**Homo sapiens GALNT18, Polypeptide N-acetylgalactosaminyltransferase 18**

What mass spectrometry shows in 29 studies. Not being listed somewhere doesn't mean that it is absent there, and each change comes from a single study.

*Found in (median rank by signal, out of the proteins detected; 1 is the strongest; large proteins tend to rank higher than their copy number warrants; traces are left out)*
cerebrospinal fluid; no. 650 of 1200 (7 studies, 400 to 1000)
aqueous humor; no. 920 of 1500 (2 studies, 670 to 1200)
urine; no. 1100 of 2100 (2 studies, 780 to 1400)
articular chondrocytes; no. 3600 of 7200 (1 study)
SK-MEL-28 cells; no. 4500 of 11000 (1 study)
iPSC-derived cardiomyocytes; no. 4400 of 8600 (2 studies, 2400 to 6300)
Huh7 cells; no. 5800 of 11000 (1 study)
TT cells; no. 5500 of 8100 (1 study)
MDA-MB-468 cells; no. 6700 of 11000 (1 study)
HEK293 cells; no. 7400 of 11000 (1 study)
1321N1 cells; no. 7500 of 11000 (1 study)

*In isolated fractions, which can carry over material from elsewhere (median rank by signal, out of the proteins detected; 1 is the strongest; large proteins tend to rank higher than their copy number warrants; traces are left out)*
HBEC34-KT cells, culture medium; no. 760 of 5000 (1 study)
RKO cells, culture medium; no. 540 of 2200 (1 study)
colorectal cancer organoids, culture medium; no. 970 of 3700 (1 study)

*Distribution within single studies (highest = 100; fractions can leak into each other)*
SK-BR-3 cells 100, HCC1187 cells 66, LCC2 cells 39, HCC1954 cells 34, down to HCC1937 cells 29
TANOUE cells 100, Jurkat cells 57, MOLT-4 cells 16, NALM-6 cells 14, down to SUP-B15 cells 11

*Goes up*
alpha variant SARS-CoV-2 (7 days) vs not infected [human Calu-3 lung adenocarcinoma cells]: 1.3× (n=3)

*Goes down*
auxin-induced UPF1 depletion (24 h) vs DMSO [human HCT116 cells with auxin-inducible degron-tagged UPF1]: 1.7× (n=4)
palbociclib (7 days) vs DMSO [serum-free culture medium of human MDA-MB-231 breast cancer cells]: 1.4× (n=3)
Crohn's disease vs healthy controls [urine of human adults]: 2.1× (n=50)
recipients 4 weeks after transplantation vs donors before transplantation [urine of people in living kidney transplantation]: 1.9× (n=23)
reconditioning with whole blood vs decellularized [tissue-engineered human veins]: 1.5× (n=15)

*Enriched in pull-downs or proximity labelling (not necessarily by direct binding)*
nanoparticle set B enrichment vs no nanoparticles [human cerebrospinal fluid peptides in the flow-through of mixed-mode anion exchange glycopeptide enrichment]: 3.9× (n=2)

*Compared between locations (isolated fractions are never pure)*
supermeres vs extracellular vesicle pellet, 2D culture [conditioned medium of human DiFi colorectal cancer cells]: quantified only in Supermere 2D (n=3)